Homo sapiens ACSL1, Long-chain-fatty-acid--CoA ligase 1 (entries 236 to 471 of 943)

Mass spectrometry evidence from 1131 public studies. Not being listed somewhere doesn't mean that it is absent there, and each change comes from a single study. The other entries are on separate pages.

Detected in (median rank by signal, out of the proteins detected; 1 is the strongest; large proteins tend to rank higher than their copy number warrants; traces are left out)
MDA-MB-435 cells [rank 780 of 2000 (1 study)]
bile [rank 780 of 2000 (2 studies)]
Ishikawa cells [rank 1300 of 5400 (2 studies, 780 to 1800)]
honeycomb cyst airway [rank 1000 of 3500 (1 study)]
carotid artery [rank 810 of 2200 (1 study)]
Burkitt lymphoma tumor [rank 1200 of 4900 (1 study)]
2-cell embryo [rank 1400 of 6100 (1 study)]
ovarian tumor [rank 1500 of 7300 (3 studies, 1400 to 1700)]
SIG-M5 cells [rank 1400 of 5800 (1 study)]
lung adenocarcinoma cells [rank 1500 of 7100 (2 studies)]
breast tumor [rank 1200 of 4100 (7 studies, 700 to 2000)]
thyroid gland [rank 1200 of 4100 (2 studies, 1100 to 1200)]
JJN-3 cells [rank 1700 of 8400 (1 study)]
SCC13 cells [rank 1200 of 4400 (1 study)]
OV81.2 cells [rank 1600 of 7200 (1 study)]
PLB-985 cells [rank 1400 of 5900 (1 study)]
MKN cells [rank 870 of 2200 (1 study)]
temporal artery [rank 1200 of 4200 (1 study)]
SUM159PT cells [rank 1400 of 5600 (5 studies, 780 to 2300)]
fibroblasts (Homo sapiens with human cytomegalovirus) [rank 1500 of 6600 (1 study)]
pancreatic tumor [rank 1300 of 5100 (4 studies, 650 to 1900)]
SW480 cells [rank 1500 of 6700 (8 studies, middle half 1000 to 1900)]
MRC-5 cells (Homo sapiens with Simian adenovirus Y25 with Severe acute respiratory syndrome coronavirus 2) [rank 1400 of 5900 (1 study)]
cholangiocytes [rank 1600 of 7500 (1 study)]
PeTa cells [rank 1100 of 3700 (1 study)]
drain fluid [rank 730 of 1500 (1 study)]
mesenchymal stem cells [rank 1500 of 6300 (3 studies, 1100 to 2000)]
JHOC-5 cells [rank 1600 of 6900 (2 studies, 1400 to 1700)]
Hs 578T cells [rank 1400 of 5800 (1 study)]
NCI-H929 cells [rank 1800 of 8500 (1 study)]
WaGa cells (Homo sapiens with Merkel cell polyomavirus) [rank 1200 of 4200 (1 study)]
blood serum [rank 700 of 1300 (1 study)]
germinal vesicle oocytes [rank 1500 of 6000 (1 study)]
OE19 cells [rank 1100 of 3200 (1 study)]
H4 cells [rank 1400 of 5100 (1 study)]
gastric cancer cell lines [rank 1700 of 7500 (1 study)]
MCF7-TR cells [rank 1100 of 3100 (1 study)]
iPSC-derived cardiomyocytes [rank 1300 of 4600 (6 studies, 560 to 4300)]
UMRC-2 cells [rank 960 of 2400 (1 study)]
MAST109 cells [rank 1800 of 8700 (1 study)]
foreskin fibroblasts [rank 1400 of 5100 (2 studies, 990 to 1800)]
TEX cells [rank 1600 of 6800 (1 study)]
Mast97 cells [rank 1800 of 8700 (1 study)]
HFFF2 cells (Homo sapiens with Human betaherpesvirus 5) [rank 1600 of 6800 (1 study)]
COR-L24 cells [rank 1800 of 8500 (1 study)]
KBM-7 cells [rank 1700 of 7500 (1 study)]
blood [rank 930 of 2200 (2 studies, 580 to 1300)]
BT-549 cells [rank 1500 of 5900 (4 studies, 1200 to 2000)]
articular chondrocytes [rank 1700 of 7200 (1 study)]
U-87 MG cells [rank 1400 of 5200 (4 studies, 770 to 1700)]
bladder cancer cell lines [rank 1400 of 4900 (1 study)]
leukemic stem/progenitor cells [rank 1800 of 7800 (1 study)]
hTERT RPE-1 cells [rank 1800 of 7800 (2 studies, 1600 to 2000)]
HUVEC-CS cells [rank 1600 of 5900 (1 study)]
placenta barrier model [rank 1700 of 7000 (1 study)]
semen [rank 860 of 1800 (1 study)]
acute myeloid leukemia cells [rank 1300 of 4300 (1 study)]
saliva [rank 710 of 1200 (1 study)]
thyroid [rank 940 of 2100 (2 studies, 930 to 940)]
NCM460 cells [rank 760 of 1300 (1 study)]
surgical drain fluid [rank 850 of 1700 (1 study)]
prefrontal cortex [rank 1900 of 8500 (1 study)]
exocrine pancreas parenchyma [rank 1600 of 5900 (1 study)]
midbrain organoids [rank 1400 of 4400 (2 studies, 1200 to 1600)]
MOLM-13 cells [rank 1800 of 7600 (2 studies, 1000 to 2600)]
SNU-423 cells [rank 1700 of 6600 (1 study)]
SNU-C5 cells (Homo sapiens with Escherichia coli) [rank 2000 of 9100 (1 study)]
T47D cells [rank 1400 of 4300 (8 studies, middle half 970 to 1500)]
ARPE-19 cells [rank 1700 of 6600 (2 studies, 1200 to 2200)]
HMy2.C1R cells [rank 1900 of 7700 (1 study)]
induced neurons [rank 1900 of 7600 (3 studies, 1400 to 2800)]
LS174T cells [rank 1500 of 4700 (2 studies, 1100 to 1800)]
carotid atherosclerotic plaque [rank 1400 of 4400 (1 study)]
colorectal cancer organoids [rank 1500 of 4600 (4 studies, 600 to 1700)]
THP-1 cells [rank 1500 of 4800 (17 studies, middle half 1100 to 2600)]
bone marrow mesenchymal stem cells [rank 1600 of 5500 (2 studies, 1400 to 1800)]
infrarenal aorta [rank 1000 of 2300 (1 study)]
urothelial tumor cells [rank 1300 of 3700 (1 study)]
Flp-In T-REx 293 cells [rank 2000 of 8300 (1 study)]
endothelial cells [rank 1400 of 4300 (1 study)]
Huh7 cells [rank 1900 of 7500 (8 studies, middle half 1600 to 2600)]
LM2 cells [rank 1900 of 7400 (1 study)]
synovial fibroblasts [rank 1700 of 6000 (1 study)]
PEO1 cells [rank 1700 of 6300 (1 study)]
HepG2 cells [rank 1700 of 6200 (19 studies, middle half 780 to 2200)]
293T cells [rank 1900 of 7600 (1 study)]
glioblastoma stem cells [rank 1200 of 2900 (2 studies, 800 to 1600)]
A549 cells (Homo sapiens with Influenza A virus) [rank 2000 of 8600 (3 studies, 1400 to 3200)]
mitral valve [rank 1200 of 3000 (1 study)]
SNU-387 cells [rank 1700 of 6300 (2 studies, 1500 to 2000)]
GAMG cells [rank 1800 of 7000 (2 studies, 1000 to 2600)]
urinary bladder [rank 1500 of 4600 (1 study)]
SH-SY5Y cells [rank 1900 of 7500 (13 studies, middle half 1800 to 2100)]
SNU-C5 cells [rank 2000 of 8000 (1 study)]
vertebra bone marrow [rank 1600 of 5400 (1 study)]
CD34+ bone marrow cells [rank 1400 of 4100 (1 study)]
MFM223 and MDA-MB-231 cells [rank 1900 of 6900 (1 study)]
podocytes [rank 1200 of 2900 (1 study)]
HCC1937 cells [rank 1400 of 4100 (1 study)]
293T cells (Homo sapiens with Severe acute respiratory syndrome coronavirus 2) [rank 1900 of 7600 (1 study)]
cardiac organoids [rank 1600 of 5200 (2 studies, 1200 to 2100)]
A549-hACE2 cells [rank 1800 of 6700 (1 study)]
Huh7 cells (Homo sapiens with Severe acute respiratory syndrome coronavirus 2) [rank 1700 of 5900 (2 studies, 1600 to 1800)]
bone marrow [rank 1400 of 3800 (2 studies, 1100 to 1700)]
iPSC-derived dopaminergic neurons [rank 2100 of 8800 (1 study)]
JeKo-1 cells [rank 1700 of 5500 (1 study)]
LM3 cells [rank 1600 of 5300 (1 study)]
OMM2.5 cells [rank 1300 of 3400 (1 study)]
CD4+ CAR-T cells [rank 1600 of 5100 (1 study)]
MEG-01 cells [rank 1900 of 7300 (2 studies, 960 to 2900)]
iPSC-derived neurons [rank 1900 of 6900 (5 studies, 1400 to 4400)]
KYSE-270 cells [rank 2100 of 8300 (1 study)]
pancreatic tumor epithelium [rank 1300 of 3200 (1 study)]
VL-17A cells [rank 1800 of 6100 (1 study)]
cervical squamous cell carcinoma cells [rank 1800 of 6300 (1 study)]
tumor [rank 1800 of 6200 (1 study)]
cancer-associated fibroblasts [rank 1900 of 6700 (2 studies, 1400 to 2400)]
OVCAR-3 cells [rank 2200 of 8700 (2 studies, 2000 to 2300)]
colon organoids [rank 1300 of 3300 (3 studies, 570 to 1600)]
MDA-MB-415 cells [rank 1500 of 4000 (1 study)]
SEM cells [rank 2100 of 8100 (1 study)]
OMM2.3 cells [rank 1300 of 3300 (1 study)]
pancreatic islets [rank 1600 of 4700 (3 studies, 1400 to 2000)]
head and neck squamous cell carcinoma tumor [rank 2200 of 9200 (1 study)]
glioblastoma cells [rank 1900 of 6400 (5 studies, 1500 to 2700)]
cortical organoids [rank 1600 of 4900 (4 studies, 1400 to 3000)]
AML cells [rank 1800 of 6000 (3 studies, 1600 to 2000)]
NB1 cells [rank 2100 of 8300 (2 studies, 1700 to 2500)]
thrombus [rank 990 of 1800 (2 studies, 780 to 1200)]
small airway [rank 1200 of 2600 (1 study)]
A549-hACE2 cells (Homo sapiens with Severe acute respiratory syndrome coronavirus 2) [rank 1900 of 6700 (1 study)]
HT-29 cells [rank 2100 of 7500 (5 studies, 1500 to 4800)]
white matter [rank 1700 of 5200 (2 studies, 1200 to 2300)]
chronic lymphocytic leukemia cells [rank 1500 of 3800 (3 studies, 1100 to 1600)]
exocrine pancreas [rank 1800 of 5800 (2 studies, 1700 to 1900)]
SK-N-BE(2)-C cells [rank 1600 of 4700 (1 study)]
pancreas [rank 1600 of 4500 (5 studies, 780 to 1900)]
epidermal keratinocytes [rank 1400 of 3400 (2 studies, 1000 to 1800)]
neuroblastoma cells [rank 1500 of 3800 (1 study)]
urothelial tumoroids [rank 1500 of 3800 (1 study)]
bone marrow plasma cells [rank 1900 of 5900 (1 study)]
DLD-1 cells [rank 2200 of 7800 (4 studies, 250 to 3400)]
HL-60 cells [rank 1700 of 4600 (6 studies, 1200 to 3800)]
Caki-1 cells [rank 870 of 1200 (1 study)]
mobilized peripheral blood CD34+ cells [rank 2200 of 8300 (1 study)]
MCF-7 cells [rank 2000 of 6400 (20 studies, middle half 1500 to 2300)]
pheochromocytoma cells [rank 1500 of 3600 (1 study)]
peripheral blood leukocytes [rank 1600 of 4100 (1 study)]
Caco-2 cells [rank 2000 of 6800 (3 studies, 1600 to 3400)]
trigeminal ganglion [rank 1200 of 2300 (1 study)]
MDA-MB-231 cells [rank 1700 of 4900 (27 studies, middle half 1300 to 2200)]
skin fibroblasts [rank 1500 of 3800 (7 studies, 740 to 2200)]
hepatocyte-like cells [rank 1400 of 3300 (1 study)]
bone marrow stromal stem cells [rank 1500 of 3700 (1 study)]
SK-OV-3 cells [rank 1600 of 4400 (4 studies, 1100 to 1800)]
HFF-1 cells (Homo sapiens with Human betaherpesvirus 5) [rank 1800 of 5100 (1 study)]
GSC456 glioblastoma stem cells [rank 2100 of 7000 (1 study)]
SW1710 cells [rank 1300 of 2500 (1 study)]
MIA PaCa-2 cells [rank 2000 of 6100 (9 studies, middle half 1700 to 2200)]
SKOV3-IP1 cells [rank 2000 of 6300 (1 study)]
LPS141 cells [rank 2100 of 6600 (1 study)]
femoral artery [rank 1500 of 3600 (1 study)]
bone marrow mesenchymal stromal cells [rank 1800 of 4800 (2 studies, 1700 to 1800)]
astrocytes [rank 1800 of 4800 (2 studies, 1100 to 2400)]
AMO-1 cells [rank 1300 of 2600 (1 study)]
Huh-7 Lunet cells [rank 1300 of 2700 (1 study)]
BE(2)-C cells [rank 2200 of 7400 (1 study)]
pancreatic tumor stroma [rank 1100 of 1900 (1 study)]
Panc 10.05 cells [rank 1900 of 5500 (1 study)]
WM239A cells [rank 2200 of 7200 (1 study)]
HLE-B3 cells [rank 1800 of 4600 (1 study)]
paraganglioma [rank 1500 of 3500 (1 study)]
hippocampus [rank 1700 of 4100 (4 studies, 1300 to 2200)]
epidermis of skin equivalent [rank 1600 of 3700 (1 study)]
KM12 cells [rank 2000 of 5500 (2 studies, 370 to 3600)]
RC-K8 cells [rank 2400 of 7800 (1 study)]
HAP1 cells [rank 2200 of 7100 (11 studies, middle half 1700 to 2500)]
alveolar type 2 epithelial cells [rank 1400 of 2600 (1 study)]
SK-MEL-2 cells [rank 2200 of 6600 (1 study)]
OCI-AML5 cells [rank 2100 of 5900 (1 study)]
medulloblastoma [rank 2400 of 7700 (2 studies, 2100 to 2600)]
diffuse intrinsic pontine glioma cells [rank 1400 of 2600 (1 study)]
22Rv1 cells [rank 2200 of 6300 (4 studies, 1900 to 2900)]
CD4+ T cells [rank 2400 of 7700 (2 studies, 1000 to 3800)]
choroid plexus organoids [rank 2200 of 6300 (1 study)]
PSN1 cells [rank 2600 of 8900 (1 study)]
brainstem [rank 1700 of 4000 (1 study)]
HBLAK cells [rank 1300 of 2400 (1 study)]
A549 cells (Homo sapiens with Severe acute respiratory syndrome coronavirus 2) [rank 2000 of 5200 (2 studies, 1600 to 2300)]
aortic valve [rank 1700 of 3800 (1 study)]
cerebral cortex [rank 2100 of 5600 (3 studies, 1900 to 2500)]
colorectal tumor [rank 1800 of 4000 (5 studies, 1300 to 2600)]
colon mucosa [rank 1900 of 4600 (2 studies, 1200 to 2500)]
T-REx-293 cells [rank 2300 of 7100 (2 studies, 1500 to 3200)]
jejunal mucosa [rank 2200 of 6400 (1 study)]
dermis [rank 1300 of 2300 (3 studies, 300 to 1900)]
Ewing sarcoma cells [rank 2400 of 7300 (1 study)]
SF188 cells [rank 1500 of 2800 (1 study)]
MRC-5 cells [rank 1900 of 4700 (2 studies, 1500 to 2300)]
cardiac fibroblasts [rank 1600 of 3200 (2 studies, 970 to 2200)]
LP-1 cells [rank 2500 of 8100 (1 study)]
amniotic fluid cells [rank 1500 of 2700 (1 study)]
EBC-1 cells [rank 2400 of 7100 (1 study)]
low-grade serous ovarian carcinoma cell lines [rank 2100 of 5500 (1 study)]
cardiac endothelial cells [rank 2600 of 8400 (1 study)]
nasal epithelium ALI culture (Homo sapiens with Severe acute respiratory syndrome coronavirus 2) [rank 1800 of 4300 (1 study)]
HUVEC [rank 2300 of 6500 (5 studies, 1300 to 3400)]
iPSC-derived neural cells [rank 2600 of 8300 (1 study)]
RS4;11 cells [rank 2200 of 5800 (1 study)]
1321N1 cells [rank 3000 of 11000 (1 study)]
skin-derived mast cells [rank 1800 of 4100 (1 study)]
bronchial epithelial cells (Homo sapiens with Severe acute respiratory syndrome-related coronavirus) [rank 2100 of 5400 (1 study)]
fibroblasts [rank 2400 of 6800 (5 studies, 2000 to 3700)]
HMC3 cells [rank 2600 of 8100 (2 studies, 2300 to 2800)]
HFFF-TERT fibroblasts (Homo sapiens with human cytomegalovirus) [rank 2200 of 5800 (1 study)]
OE33 cells [rank 2100 of 5500 (1 study)]
brain organoids (Homo sapiens with Oropouche virus) [rank 2100 of 5200 (1 study)]
aortic smooth muscle cells [rank 2100 of 5300 (1 study)]
OCI-AML2 cells [rank 2100 of 5200 (2 studies, 1900 to 2300)]
IGROV1 cells [rank 2100 of 5200 (1 study)]
RH36 cells [rank 1900 of 4300 (1 study)]
Kasumi-1 cells [rank 2100 of 5200 (2 studies, 1600 to 2600)]
1BR3-hTERT cells [rank 2500 of 7400 (1 study)]
H441 cells [rank 2600 of 7600 (3 studies, 950 to 2800)]
medulloblastoma tumor [rank 2700 of 8300 (1 study)]
lung endothelial cells [rank 2700 of 8500 (1 study)]
Ramos cells [rank 2000 of 4500 (5 studies, 1100 to 2900)]
Caco-2 cells (Homo sapiens with Severe acute respiratory syndrome coronavirus 2) [rank 2300 of 6100 (2 studies, 1500 to 3200)]
iPSC-derived astrocytes (Homo sapiens with JC polyomavirus) [rank 2600 of 7600 (1 study)]
brain endothelial cells [rank 2800 of 8500 (1 study)]
kidney endothelial cells [rank 2800 of 8500 (1 study)]
nasal epithelium ALI culture [rank 2000 of 4300 (1 study)]
786-O cells [rank 1400 of 2200 (1 study)]
A549 cells [rank 2500 of 6700 (22 studies, middle half 2100 to 2800)]
CA1 region of hippocampus [rank 2200 of 5300 (1 study)]
breast cell lines [rank 1500 of 2300 (1 study)]